== Streptomyces coelicolor rbfA – Ribosome-binding factor A ==

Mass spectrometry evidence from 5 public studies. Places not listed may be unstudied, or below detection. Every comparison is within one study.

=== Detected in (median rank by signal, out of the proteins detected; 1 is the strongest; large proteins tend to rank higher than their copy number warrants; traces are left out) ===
cultured cells	no. 880 of 1900 (4 studies, 410 to 960)

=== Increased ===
M1152 vs M145 at 33 h after inoculation — mycelium of Streptomyces coelicolor M1152 from batch fermentations vs mycelium of Streptomyces coelicolor M145 from batch fermentations — 1.6x (n=3)
strain 2H1I vs wild type — Streptomyces coelicolor colonies grown on SFM agar — 1.8x (n=3)
strain 9H1A vs wild type — Streptomyces coelicolor colonies grown on SFM agar — 2.7x (n=3)
tetracycline (0.25 µg/ml, 2 h) vs untreated, in wild type — 70S ribosome fractions from wild-type Streptomyces coelicolor A3(2) cells — 2x (n=4)

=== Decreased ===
wblC deletion vs wild type, both treated with tetracycline — 70S ribosome fractions from Streptomyces coelicolor A3(2) wblC deletion mutant cells vs 70S ribosome fractions from wild-type Streptomyces coelicolor A3(2) cells — 7.2x (n=4)